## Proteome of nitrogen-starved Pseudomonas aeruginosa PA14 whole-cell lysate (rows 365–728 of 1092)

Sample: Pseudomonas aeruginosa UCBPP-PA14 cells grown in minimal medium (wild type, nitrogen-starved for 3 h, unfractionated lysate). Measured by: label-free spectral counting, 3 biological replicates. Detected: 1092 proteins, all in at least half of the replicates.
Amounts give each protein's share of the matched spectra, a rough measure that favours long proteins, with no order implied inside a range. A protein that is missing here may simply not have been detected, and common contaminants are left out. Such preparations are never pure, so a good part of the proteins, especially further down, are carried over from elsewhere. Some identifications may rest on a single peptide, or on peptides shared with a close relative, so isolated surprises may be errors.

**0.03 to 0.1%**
gene	protein id	protein name
accD	Q02PS5	Acetyl-coenzyme A carboxylase carboxyl transferase subunit beta
acpP	A0A0H2ZD34	Acyl carrier protein
algP	A0A0H2ZIW7	Alginate regulatory protein AlgP
algQ	A0A0H2ZIV8	Alginate regulatory protein AlgQ
algR	A0A0H2ZI20	Alginate biosynthesis regulatory protein AlgR
aotP	A0A0H2Z7B3	Arginine/ornithine transport protein AotP
arcC	A0A0H2ZIN7	Carbamate kinase
argB	Q02E39	Acetylglutamate kinase
argF	A0A0H2ZEJ6	Ornithine carbamoyltransferase
argH	Q02EA0	Argininosuccinate lyase
asd	A0A0H2ZDK9	Aspartate-semialdehyde dehydrogenase
asnB	A0A0H2ZEF2	Putative asparagine synthetase, glutamine-hydrolyzing
aspP	A0A0H2ZI61	Adenosine diphosphate sugar pyrophosphatase
atpB	Q02DE8	ATP synthase subunit a
atpC	Q02DF5	ATP synthase epsilon chain
atpH	Q02DF1	ATP synthase subunit delta
bcp	A0A0H2Z7L7	Bacterioferritin comigratory protein
btuE	A0A0H2Z616	Glutathione peroxidase
capB	A0A0H2ZDX1	Cold acclimation protein B
cc4	A0A0H2ZJF2	Cytochrome c4
ccoN	A0A0H2Z9C8	Cytochrome oxidase subunit (Cbb3-type)
cheB	A0A0H2Z912	Protein-glutamate methylesterase/protein-glutamine glutaminase
cheR	A0A0H2ZCU0	Chemotaxis protein methyltransferase
clpP	A0A0H2ZDR8	ATP-dependent Clp protease proteolytic subunit
cmk	Q02PW9	Cytidylate kinase
cmpX	A0A0H2Z8M2	Putative cytoplasmic membrane protein
coaD	Q02U51	Phosphopantetheine adenylyltransferase
cpoB	A0A0H2Z7H9	Cell division coordinator CpoB
crc	A0A0H2ZI82	Catabolite repression control protein
cspB	A0A0H2ZK92	Putative major cold shock protein
cspD	A0A0H2ZC07	Cold-shock protein CspD
csy3	Q02MM1	CRISPR-associated protein Csy3
cycB	A0A0H2ZJ18	Cytochrome c5
cysA	A0A0H2ZJS9	Sulfate/thiosulfate import ATP-binding protein CysA
cysB	A0A0H2Z9D1	Transcriptional regulator CysB
cysK	A0A0H2ZCD7	Cysteine synthase
cysP	A0A0H2Z953	Sulfate-binding protein of ABC transporter
cysS	Q02KT6	Cysteine--tRNA ligase
dapA	A0A0H2Z7V1	4-hydroxy-tetrahydrodipicolinate synthase
dapB	Q02FR3	4-hydroxy-tetrahydrodipicolinate reductase
dapD	A0A0H2ZEK0	2,3,4,5-tetrahydropyridine-2,6-dicarboxylate N-succinyltransferase
def	A0A0H2ZK18	Peptide deformylase
der	Q02RV3	GTPase Der
dnaB	A0A0H2ZIC2	Replicative DNA helicase
dnaE	A0A0H2ZEI5	DNA polymerase III subunit alpha
dnaX	A0A0H2Z990	DNA polymerase III subunit gamma/tau
dppA3	A0A0H2ZGN2	Di/tripeptide-binding protein 3
dppA4	A0A0H2ZGV7	Di/tripeptide-binding protein 4
dppD	A0A0H2ZGN6	Di/tripeptide transport ATP-binding protein DppD
dppF	A0A0H2ZH52	Di/tripeptide transport ATP-binding protein DppF
dtd	A0A0H2ZHA8	Deoxycytidine triphosphate deaminase
dxs	Q02SL1	1-deoxy-D-xylulose-5-phosphate synthase
eco	Q02NQ8	Ecotin
elbB	A0A0H2ZIU8	Glyoxalase
era	Q02HS3	GTPase Era
erfK	A0A0H2ZCT9	Putative ErfK/YbiS/YcfS/YnhG family protein
estA	A0A0H2ZIU7	Esterase EstA
exsD	A0A0H2Z989	Uncharacterized protein
fabA	Q02K95	3-hydroxydecanoyl-[acyl-carrier-protein] dehydratase
fabF1	A0A0H2ZD57	3-oxoacyl-[acyl-carrier-protein] synthase 2
fabH-2	A0A0H2ZDW4	Putative 3-oxoacyl-(Acyl-carrier-protein) synthase III
fadB	Q02PH8	Fatty acid oxidation complex subunit alpha
fadD1	A0A0H2ZCP3	Long-chain-fatty-acid--CoA ligase
fleN	A0A0H2Z8F9	Site-determining protein
fliD	A0A0H2Z834	Flagellar hook-associated protein 2
fliN	A0A0H2Z8E6	Flagellar motor switch protein FliN
fmt	Q02V63	Methionyl-tRNA formyltransferase
folC	A0A0H2ZDG0	Folylpolyglutamate synthetase
folE2	A0A0H2Z9D3	GTP cyclohydrolase 1
ftsE	A0A0H2ZL67	Cell division ATP-binding protein FtsE
gabD	A0A0H2ZJR3	Succinate-semialdehyde dehydrogenase, NADP-dependent activity
gabT	A0A0H2ZKQ4	4-aminobutyrate aminotransferase
galU	A0A0H2ZAA4	UTP--glucose-1-phosphate uridylyltransferase
gbt	A0A0H2ZD55	Glycine betaine transmethylase
gcdH	A0A0H2ZL63	Glutaryl-CoA dehydrogenase
glmS	A0A0H2ZJZ3	Glutamine--fructose-6-phosphate aminotransferase [isomerizing]
gltL	A0A0H2Z8P3	Putative ATP-binding component of ABC transporter
glyA	A0A0H2ZH93	Serine hydroxymethyltransferase
glyQ	Q02V72	Glycine--tRNA ligase alpha subunit
hemC	Q02EA3	Porphobilinogen deaminase
hemL	Q02SE5	Glutamate-1-semialdehyde 2,1-aminomutase
hemY	A0A0H2ZJ68	Putative enzyme of heme biosynthesis
hisA	Q02EM5	1-(5-phosphoribosyl)-5-[(5-phosphoribosylamino)methylideneamino] imidazole-4-carboxamide isomerase
hisC2	A0A0H2ZDI8	Histidinol-phosphate aminotransferase
hisD	A0A0H2ZGJ2	Histidinol dehydrogenase
hisG	Q02GZ2	ATP phosphoribosyltransferase
hisZ	Q02F79	ATP phosphoribosyltransferase regulatory subunit
hitA	A0A0H2ZHY9	Ferric iron-binding periplasmic protein HitA
hldE	Q02F21	Bifunctional protein HldE
hom	A0A0H2ZF44	Homoserine dehydrogenase
hslO	Q02EH1	33 kDa chaperonin
ihfA	Q02NN5	Integration host factor subunit alpha
ilvH	A0A0H2ZHP5	Acetolactate synthase isozyme III small subunit
infA	Q02NB1	Translation initiation factor IF-1
ispB	A0A0H2ZGA4	Octylprenyl diphosphate synthase
katA	A0A0H2ZGK4	Catalase
leuA	A0A0H2ZF63	2-isopropylmalate synthase
leuB	A0A0H2ZDG4	3-isopropylmalate dehydrogenase
leuS	Q02SF5	Leucine--tRNA ligase
lptA	A0A0H2ZGK2	Lipopolysaccharide export system protein LptA
lsfA	A0A0H2ZEH5	Putative thiol-specific antioxidant protein
lysA	A0A0H2ZJ02	Diaminopimelate decarboxylase
map	A0A0H2ZER3	Methionine aminopeptidase
metF	A0A0H2ZKY2	Methylenetetrahydrofolate reductase
metN2	Q02DK6	Methionine import ATP-binding protein MetN 2
mgtE	A0A0H2Z7D2	Magnesium transporter MgtE
minE	Q02Q76	Cell division topological specificity factor
mioC	A0A0H2ZEB2	Putative flavodoxin
mqoB	A0A0H2ZHI8	Probable malate:quinone oxidoreductase
mrp	A0A0H2ZL81	Iron-sulfur cluster carrier protein
mscL	Q02G63	Large-conductance mechanosensitive channel
msrA	Q02EZ9	Peptide methionine sulfoxide reductase MsrA
mtnD	Q02KH4	Acireductone dioxygenase
murC	Q02H29	UDP-N-acetylmuramate--L-alanine ligase
murD	A0A0H2ZGX6	UDP-N-acetylmuramoylalanine--D-glutamate ligase
murE	A0A0H2ZGP8	UDP-N-acetylmuramoyl-L-alanyl-D-glutamate--2,6-diaminopimelate ligase
mutT	A0A0H2ZGM7	Putative pyrophosphohydrolase
nadE	Q02F98	NH(3)-dependent NAD(+) synthetase
ndh	A0A0H2ZGZ6	NADH dehydrogenase
nfuA	Q02KZ2	Fe/S biogenesis protein NfuA
nrdB	A0A0H2Z7Z1	Ribonucleoside-diphosphate reductase subunit beta
nuh	A0A0H2ZJ79	Nonspecific ribonucleoside hydrolase
nuoB	Q02ND0	NADH-quinone oxidoreductase subunit B
nuoE	A0A0H2ZC94	NADH dehydrogenase I chain E
nuoF	A0A0H2ZC76	NADH-quinone oxidoreductase subunit F
nuoI	Q02ND6	NADH-quinone oxidoreductase subunit I
obg	Q02GB1	GTPase Obg
ohr	A0A0H2ZCJ7	Organic hydroperoxide resistance protein
ompR	A0A0H2ZIR0	Two-component response regulator OmpR
opbA	A0A0H2Z9X9	Porin
opgG	Q02ET9	Glucans biosynthesis protein G
orfM	A0A0H2ZC92	Putative NAD dependent epimerase/dehydratase
osmE	A0A0H2ZIC6	Osmotically inducible lipoprotein OsmE
PA14_01010	A0A0H2ZK88	Type VI secretion system contractile sheath small subunit
PA14_01020	A0A0H2ZJR5	Type VI secretion system contractile sheath large subunit
PA14_01030	A0A0H2ZJ24	Type VI secretion system tube protein Hcp
PA14_01780	A0A0H2ZK69	Putative nucleoside 2-deoxyribosyltransferase
PA14_02020	A0A0H2ZJY0	Putative outer membrane porin
PA14_02060	A0A0H2ZK89	Putative outer membrane protein
PA14_02450	A0A0H2ZKK8	Putative NAD(P) transhydrogenase, subunit alpha part 1
PA14_04010	A0A0H2ZKB4	Transcriptional regulator
PA14_04380	A0A0H2ZL29	Putative hydrolase
PA14_05480	A0A0H2ZKJ4	Putative monoamine oxidase
PA14_06010	A0A0H2ZKM0	DUF2780 domain-containing protein
PA14_06600	A0A0H2ZLI5	Putative acyl-CoA dehydrogenase
PA14_11370	A0A0H2ZFU7	Putative lipoprotein
PA14_11750	A0A0H2ZFJ6	Probable acetyltransferase
PA14_12160	A0A0H2ZFU8	Putative murein transglycosylase
PA14_12330	A0A0H2ZEJ1	PhoH family protein
PA14_13010	A0A0H2ZEE8	Methionine ABC transporter substrate-binding protein
PA14_13130	A0A0H2ZFP2	DUF1302 domain-containing protein
PA14_13170	A0A0H2ZFK0	Probable metal transporting P-type ATPase
PA14_14370	A0A0H2ZFF4	Putative ABC-transporter ATP-binding component
PA14_14900	A0A0H2ZE27	TPR_21 domain-containing protein
PA14_16640	A0A0H2ZEW4	Putative lipoprotein
PA14_16840	A0A0H2ZES8	Putative lipoprotein
PA14_17600	A0A0H2ZEP9	Putative secreted protein
PA14_17670	A0A0H2ZEN3	Putative DNA-binding response regulator, LuxR family
PA14_18180	A0A0H2ZEP0	Putative Antibiotic biosynthesis monooxygenase
PA14_18820	A0A0H2ZEG1	HOASN domain-containing protein
PA14_19410	A0A0H2ZE52	Polyphosphate kinase-2-related domain-containing protein
PA14_19600	A0A0H2ZED8	HopJ type III effector protein
PA14_19610	A0A0H2ZEB7	DUF1244 domain-containing protein
PA14_19960	A0A0H2ZD12	DUF2790 domain-containing protein
PA14_20860	A0A0H2ZE15	Putative Tfp pilus assembly protein FimV
PA14_20960	A0A0H2ZE61	Putativ isomerase
PA14_21440	A0A0H2ZE26	Putative HIT family protein
PA14_24880	A0A0H2ZD09	Putative lipoprotein
PA14_25040	A0A0H2ZD86	Universal stress protein
PA14_25620	A0A0H2ZCW3	Large ribosomal RNA subunit accumulation protein YceD
PA14_26550	A0A0H2ZCZ9	Putative lipoprotein
PA14_28830	A0A0H2ZC75	ATP-binding protein
PA14_29130	A0A0H2ZB44	Putative ATPase, AAA family
PA14_30990	A0A0H2ZAN6	Transmembrane anchor protein
PA14_31010	A0A0H2ZC13	Putative cation efflux system protein
PA14_31030	A0A0H2ZBZ8	Putative cation efflux system protein
PA14_31040	A0A0H2ZBT4	Putative cation efflux system protein
PA14_32780	A0A0H2ZAD2	POTRA domain-containing protein
PA14_39070	A0A0H2ZAE3	Peptidase inhibitor I78 family protein
PA14_40860	A0A0H2Z9S0	Putative sterol carrier protein
PA14_41640	Q02KR3	Putative 4-hydroxy-4-methyl-2-oxoglutarate aldolase
PA14_42140	A0A0H2Z9I7	Putative transglutaminase-like domain protein
PA14_43530	A0A0H2Z874	Putative glutathione S-transferase
PA14_44840	A0A0H2Z7U7	OHCU_decarbox domain-containing protein
PA14_47550	A0A0H2Z792	Glutathione peroxidase
PA14_49030	A0A0H2Z8C5	AAA_31 domain-containing protein
PA14_49280	A0A0H2Z802	Probable transglycolase
PA14_50570	A0A0H2Z7S6	Tetratricopeptide repeat protein
PA14_50860	A0A0H2Z6N0	Collagen-like protein
PA14_50880	A0A0H2Z7G1	Probable outer membrane protein
PA14_51840	A0A0H2Z7Q7	Probable cold-shock protein
PA14_51860	A0A0H2Z765	HIT domain-containing protein
PA14_51980	A0A0H2Z6A9	Arsenate reductase
PA14_52080	A0A0H2Z7F2	Thioredoxin-like_fold domain-containing protein
PA14_53820	A0A0H2Z601	N-acetylmuramoyl-L-alanine amidase domain-containing protein
PA14_54480	A0A0H2Z6Z5	Folate-binding protein
PA14_54490	A0A0H2Z5X0	HDOD domain-containing protein
PA14_54640	A0A0H2Z6K8	Probable enoyl-CoA hydratase/isomerase
PA14_56590	A0A0H2ZGK0	Putative universal stress protein
PA14_57480	A0A0H2ZGY2	Putative lipoprotein
PA14_57560	A0A0H2ZGY7	Cytochrome b
PA14_57690	A0A0H2ZFN5	Z-ring associated protein G
PA14_57930	A0A0H2ZH13	Putative ATP-binding component of ABC transporter
PA14_58330	A0A0H2ZH42	DUF541 domain-containing protein
PA14_60350	A0A0H2ZH57	Peptidyl-prolyl cis-trans isomerase
PA14_60550	A0A0H2ZH67	Endopeptidase La
PA14_61290	A0A0H2ZHI0	Putative lipoprotein
PA14_61390	A0A0H2ZHK6	Putative lipoprotein
PA14_62390	A0A0H2ZI07	Putative metal-binding protein
PA14_62680	A0A0H2ZGT7	CsbD domain-containing protein
PA14_65590	A0A0H2ZI94	ABC_trans_aux domain-containing protein
PA14_66160	A0A0H2ZIL6	Putative glycosyl transferase
PA14_66580	A0A0H2ZID1	Putative Type II secretory pathway protein
PA14_67975	A0A0H2ZKV8	Putative outer membrane biogenesis protein
PA14_68000	Q02EL6	Probable Fe(2+)-trafficking protein
PA14_68060	A0A0H2ZHN5	Putative amino acid ABC transporter, ATP-binding protein
PA14_68070	A0A0H2ZIL8	Putative ABC transporter, periplasmic amino acid-binding protein
PA14_68250	A0A0H2ZIN9	Probable two-component response regulator
PA14_68810	A0A0H2ZJ25	Putative adenylate cyclase
PA14_69820	A0A0H2ZI47	Ubiquinone biosynthesis accessory factor UbiK
PA14_70480	A0A0H2ZI87	Putative endoribonuclease L-PSP
PA14_70560	A0A0H2ZI92	Putative transcriptional regulator, LysR family
PA14_71450	A0A0H2ZJ88	Lipoprotein
PA14_71840	A0A0H2ZJN1	Outer membrane assembly lipoprotein YfiO
PA14_72360	A0A0H2ZJR7	Inhibitor of vertebrate lysozyme
PA14_73140	A0A0H2ZIV3	Putative cyclopropan-fatty-acyl-phospholipid synthase
parC	A0A0H2ZL55	DNA topoisomerase 4 subunit A
pcnB	A0A0H2ZHV5	Poly(A) polymerase I
pcoB	A0A0H2ZAK5	Copper resistance protein B
pctC	A0A0H2ZGG1	Chemotactic transducer PctC
phaC1	A0A0H2ZIG5	Poly(3-hydroxyalkanoic acid) synthase 1
phaJ1	A0A0H2ZDX9	(R)-specific enoyl-CoA hydratase
pheA	A0A0H2ZDL6	Prephenate dehydratase
pheS	Q02NN7	Phenylalanine--tRNA ligase alpha subunit
pilB	A0A0H2ZH73	Type 4 fimbrial biogenesis protein PilB
pilF	A0A0H2ZFC5	Type 4 fimbrial biogenesis protein PilF
pilG	A0A0H2ZL28	Type IV pili response regulator PilG
pilO	A0A0H2ZIF6	Type 4 fimbrial biogenesis protein PilO
pmbA	A0A0H2ZH23	PmbA protein
pntB	A0A0H2ZJD6	NAD(P) transhydrogenase subunit beta
polA	A0A0H2ZJK7	DNA polymerase I
ppiA	A0A0H2ZDH5	Peptidyl-prolyl cis-trans isomerase
ppk	A0A0H2ZJ53	Polyphosphate kinase
ppnP	Q02K58	Pyrimidine/purine nucleoside phosphorylase
pqsD	A0A0H2Z7U1	3-oxoacyl-[acyl-carrier-protein] synthase III
prfA	Q02G09	Peptide chain release factor 1
prfB	A0A0H2ZF15	Peptide chain release factor 2
prfC	Q02S69	Peptide chain release factor 3
prmA	Q02FH0	Ribosomal protein L11 methyltransferase
proB	Q02GB2	Glutamate 5-kinase
prpB	A0A0H2Z7C9	2-methylisocitrate lyase
prpC	A0A0H2Z6P5	Citrate synthase
ptsP	A0A0H2ZKE1	Phosphoenolpyruvate-protein phosphotransferase
purB	A0A0H2ZAX4	Adenylosuccinate lyase
purE	A0A0H2ZJC8	N5-carboxyaminoimidazole ribonucleotide mutase
purF	A0A0H2ZC62	Amidophosphoribosyltransferase
purM	Q02IA6	Phosphoribosylformylglycinamidine cyclo-ligase
purT	Q02RM4	Formate-dependent phosphoribosylglycinamide formyltransferase
pyoS3I	A0A0H2Z7R5	Immunity protein S3I structureal protein
pyrC	A0A0H2ZL93	Noncatalytic dihydroorotase-like protein noncataly
pyrH	Q02RC6	Uridylate kinase
qor	A0A0H2ZDW2	Putative quinone oxidoreductase
rhlB	Q02S21	ATP-dependent RNA helicase RhlB
ribH	Q02SM0	6,7-dimethyl-8-ribityllumazine synthase
rmlA	A0A0H2ZIM7	Glucose-1-phosphate thymidylyltransferase
rpiA	Q02U86	Ribose-5-phosphate isomerase A
rplT	Q02NN8	Large ribosomal subunit protein bL20
rpmC	Q02T72	Large ribosomal subunit protein uL29
rpmE	Q02EW8	Large ribosomal subunit protein bL31
rpmF	Q02PD3	Large ribosomal subunit protein bL32
rpoN	A0A0H2ZGR9	RNA polymerase sigma-54 factor
rpsN	Q02T67	Small ribosomal subunit protein uS14
rpsO	Q02FT1	Small ribosomal subunit protein uS15
rpsP	Q02RL8	Small ribosomal subunit protein bS16
rpsQ	Q02T71	Small ribosomal subunit protein uS17
rpsR	Q02F84	Small ribosomal subunit protein bS18
rpsT	Q02GB4	Small ribosomal subunit protein bS20
rpsU	Q02TI4	Small ribosomal subunit protein bS21
rsfS	Q02SH2	Ribosomal silencing factor RsfS
rsmH	Q02H20	Ribosomal RNA small subunit methyltransferase H
rubB	A0A0H2ZI97	Putative rubredoxin reductase
sdhC	A0A0H2Z8W2	Succinate dehydrogenase, cytochrome b556 subunit
sdhD	A0A0H2Z9F0	Succinate dehydrogenase hydrophobic membrane anchor subunit
secF	A0A0H2ZFD4	Protein-export membrane protein SecF
secY	A0A0H2ZGC8	Protein translocase subunit SecY
selD	A0A0H2Z9A9	Selenide, water dikinase
serS	Q02NA4	Serine--tRNA ligase
speA	A0A0H2ZHZ8	Biosynthetic arginine decarboxylase
speC	A0A0H2ZGX3	Putative ornithine decarboxylase
spoT	A0A0H2ZJ42	Guanosine-3',5'-bis(Diphosphate) 3'-pyrophosphohydrolase
ssb	A0A0H2ZGD4	Single-stranded DNA-binding protein
sseA	A0A0H2Z797	3-mercaptopyruvate sulfurtransferase
sspA	A0A0H2ZFM5	Stringent starvation protein A
sspB	A0A0H2ZGQ3	Stringent starvation protein B
sthA	Q02PF5	Soluble pyridine nucleotide transhydrogenase
suhB	A0A0H2ZE36	Inositol-1-monophosphatase
tolQ	A0A0H2Z7H3	Tol-Pal system protein TolQ
trkA	A0A0H2ZJT5	Potassium uptake protein TrkA
trpA	Q02V45	Tryptophan synthase alpha chain
trpB	A0A0H2ZK36	Tryptophan synthase beta chain
trpE	A0A0H2ZLM7	Anthranilate synthase component 1
trpS	A0A0H2ZGQ0	Tryptophan--tRNA ligase
truB	Q02FT0	tRNA pseudouridine synthase B
trxB1	A0A0H2ZC61	Thioredoxin reductase
ttg2D	A0A0H2ZGS4	Putative toluene tolerance protein
tyrZ	A0A0H2ZKQ1	Tyrosine--tRNA ligase
ubiE	Q02EV4	Ubiquinone/menaquinone biosynthesis C-methyltransferase UbiE
ubiG	Q02PX7	Ubiquinone biosynthesis O-methyltransferase
ureG	Q02FC5	Urease accessory protein UreG
uspA	A0A0H2Z9V8	Putative universal stress protein
uup	A0A0H2ZD00	Putative ABC transporter, ATP-binding protein
uvrA	A0A0H2ZF88	UvrABC system protein A
uvrD	A0A0H2ZJB0	DNA helicase
vacJ	A0A0H2ZCE5	Putative lipoprotein
xcpT	A0A0H2ZDD3	General secretion pathway protein G
xthA	A0A0H2ZBU4	Exodeoxyribonuclease III
yajC	A0A0H2ZF92	Sec translocon accessory complex subunit YajC
ycfJ	A0A0H2ZF00	Putative outer membrane protein
yhfP	A0A0H2ZA23	Putative alcohol dehydrogenase, zinc-containing
yhiI	A0A0H2ZIU6	Putative membrane fusion protein
zapE	A0A0H2ZGZ2	Cell division protein ZapE
zipA	Q02K11	Cell division protein ZipA

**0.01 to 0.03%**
gene name	accession	name
aer	A0A0H2Z9D2	Aerotaxis receptor Aer
algB	A0A0H2ZJR9	Two-component response regulator AlgB
betT	A0A0H2ZJC5	Putative holine-glycine betaine transporter
cheY	A0A0H2Z7P6	Two-component response regulator CheY
dapC	A0A0H2ZES5	Succinyldiaminopimelate transaminase
fbp	Q02EQ6	Fructose-1,6-bisphosphatase class 1
fliY	A0A0H2ZKP3	Putative binding protein component of ABC transporter
gnyD	A0A0H2ZAG9	Citronelloyl-CoA dehydrogenase, GnyD
gor	A0A0H2ZA70	Glutathione reductase
ihfB	Q02PW7	Integration host factor subunit beta
lpxD	Q02RB8	UDP-3-O-acylglucosamine N-acyltransferase
metH	A0A0H2Z8S1	Methionine synthase
mfd	A0A0H2ZD58	Transcription-repair-coupling factor
mtnC	Q02KH5	Enolase-phosphatase E1
mutS	Q02R92	DNA mismatch repair protein MutS
ntrB	A0A0H2ZIW0	Two-component sensor NtrB
PA14_03360	A0A0H2ZK79	DUF3944 domain-containing protein
PA14_09630	A0A0H2ZG42	Putative acyl-CoA dehydrogenase
PA14_13190	A0A0H2ZFI7	PINc domain-containing protein
PA14_13950	A0A0H2ZE83	Uncharacterized protein
PA14_26560	A0A0H2ZCY0	Putative outer membrane protein
PA14_32770	A0A0H2ZBF0	Secreted protein
PA14_35840	Q02M20	Uncharacterized protein PA14_35840
PA14_41970	A0A0H2Z8J8	Macro domain-containing protein
PA14_42130	A0A0H2Z9Q7	Putative proteasome-type protease
PA14_45840	A0A0H2Z910	YecA family protein
PA14_46520	A0A0H2Z7I2	Lipoprotein
PA14_47420	A0A0H2Z7A2	Metal/formaldehyde-sensitive transcriptional repressor
PA14_53000	Q02I31	Putative pterin-4-alpha-carbinolamine dehydratase
PA14_57510	A0A0H2ZGN9	Putative secreted lipoprotein
PA14_58070	A0A0H2ZGU5	Putative tldD protein
PA14_61990	A0A0H2ZHJ7	Chromosome partitioning protein ParA
PA14_67460	A0A0H2ZIJ9	Putative lipoprotein
PA14_69010	Q02ED9	UPF0149 protein PA14_69010
phuR	A0A0H2ZHU0	Putative haem/haemoglobin uptake outer membrane receptor PhuR
proA	Q02SH4	Gamma-glutamyl phosphate reductase
rbfA	Q02FS9	Ribosome-binding factor A
speD	Q02TB2	S-adenosylmethionine decarboxylase proenzyme
xcpQ	A0A0H2ZDH6	General secretion pathway protein D
xcpR	A0A0H2ZC25	General secretion pathway protein E
yaaJ	A0A0H2ZEU8	Putative Na+/alanine symporter
yciK	A0A0H2ZDJ2	Putative oxidoreductase, short-chain dehydrogenase/reductase family